**Rlim, Protein LOC100910646, Rattus norvegicus**

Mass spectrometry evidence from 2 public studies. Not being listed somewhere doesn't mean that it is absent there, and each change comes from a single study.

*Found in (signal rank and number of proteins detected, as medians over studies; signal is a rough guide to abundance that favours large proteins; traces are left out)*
• heart primordium — #4000 of 7200 (1 study)
• primitive heart tube — #4600 of 7100 (1 study)

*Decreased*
• 3 days of differentiation vs undifferentiated myoblasts [membrane-enriched fraction of rat L6 myoblast cell line differentiated into myotubes]: 1.5-fold (n=3)
• 7-day myotubes vs undifferentiated myoblasts [membrane-enriched fraction of rat L6 myoblast cell line differentiated into myotubes]: 1.5-fold (n=3)